== Oryza sativa 5-formyltetrahydrofolate cyclo-ligase (Os07g0578600) [A3BLI0] ==

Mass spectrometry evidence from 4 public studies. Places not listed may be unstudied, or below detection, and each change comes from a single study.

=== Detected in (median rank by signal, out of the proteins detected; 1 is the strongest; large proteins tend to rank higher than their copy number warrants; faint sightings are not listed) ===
• shoot; rank 2200 of 4300 (1 study)
• shoot (Oryza sativa with Rhizoctonia solani); rank 2300 of 4300 (1 study)
• seedling; rank 2600 of 4200 (1 study)
• leaf; rank 4300 of 8200 (2 studies, 3500 to 5000)